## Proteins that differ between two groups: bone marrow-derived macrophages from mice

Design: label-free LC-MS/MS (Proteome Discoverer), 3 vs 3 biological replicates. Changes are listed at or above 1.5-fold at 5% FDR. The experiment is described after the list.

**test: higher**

| gene name | protein | factor | replicates agreeing |
| --- | --- | --- | --- |
| Acod1 | Aconitate decarboxylase 1 | 80× | 3/3 |
| Saa3 | Serum amyloid A-3 protein | 74× | 3/3 |
| Il1b | Interleukin-1 beta | 59× | 3/3 |
| Gbp2 | Guanylate-binding protein 2 | 29× | 3/3 |
| Il1rn | Interleukin-1 | 27× | 3/3 |
| Rubcn | Run domain Beclin-1-interacting and cysteine-rich domain-containing protein | 20× | 2/2 |
| Isg20 | Interferon-stimulated gene 20 kDa protein | 15× | 3/3 |
| Nos2 | Nitric oxide synthase, inducible | 11× | 3/3 |
| Tbck | TBC domain-containing protein kinase-like protein | 7.2× | 3/3 |
| Junb | Transcription factor JunB | 6.9× | 3/3 |
| Icam1 | Intercellular adhesion molecule 1 | 6× | 3/3 |
| Rsad2 | S-adenosylmethionine-dependent nucleotide dehydratase RSAD2 | 6× | 3/3 |
| Gbp5 | Guanylate-binding protein 5 | 4.9× | 3/3 |
| Slfn5 | Schlafen family member 5 | 4.6× | 3/3 |
| Cmpk2 | UMP-CMP kinase 2, mitochondrial | 4.4× | 3/3 |
| Ifit3b | Interferon-induced protein with tetratricopeptide repeats 3B | 3.7× | 3/3 |
| Isg15 | Ubiquitin-like protein ISG15 | 2.4× | 3/3 |
| Glg1 | Golgi apparatus protein 1 | 2.3× | 3/3 |

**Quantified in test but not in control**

| gene | description | replicates detected |
| --- | --- | --- |
| Ifi205a | Interferon-activable protein 205-A | 3/3 |
| Iigp1 | Interferon-inducible GTPase 1 | 3/3 |
| Ccl5 | C-C motif chemokine 5 | 3/3 |
| Calhm6 | Calcium homeostasis modulator protein 6 | 3/3 |
| Slfn8 | Schlafen family member 8 | 3/3 |
| Mrpl4 | Large ribosomal subunit protein uL4m | 3/3 |
| Cd274 | Programmed cell death 1 ligand 1 | 3/3 |
| Fundc2 | FUN14 domain-containing protein 2 | 3/3 |
| Slc28a2 | Sodium/nucleoside cotransporter 2 | 3/3 |
| Cwc15 | Spliceosome-associated protein CWC15 homolog | 3/3 |
| Rin2 | Ras and Rab interactor 2 | 3/3 |
| Il4r | Interleukin-4 receptor subunit alpha | 3/3 |

What differed: LPS (6 h) vs untreated, wild type. Bone marrow-derived macrophages from wild-type mice were stimulated with bacterial lipopolysaccharide (LPS) for 6 hours and compared with unstimulated cells. LPS activates TLR4, which switches on inflammatory and type I interferon programmes. It also induces aconitate decarboxylase 1 (Acod1), the enzyme that makes the antimicrobial metabolite itaconate.

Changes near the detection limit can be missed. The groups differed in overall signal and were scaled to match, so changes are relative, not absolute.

Among the strongest increases are hallmark LPS products: Acod1, Saa3, Il1b and the IL-1 receptor antagonist Il1rn; inducible nitric oxide synthase (Nos2) also rises. Interferon-stimulated proteins such as Gbp2, Isg20, Rsad2, Cmpk2 and Isg15 also rise, reflecting secondary type I interferon signalling. No decrease passed the test at this early time point.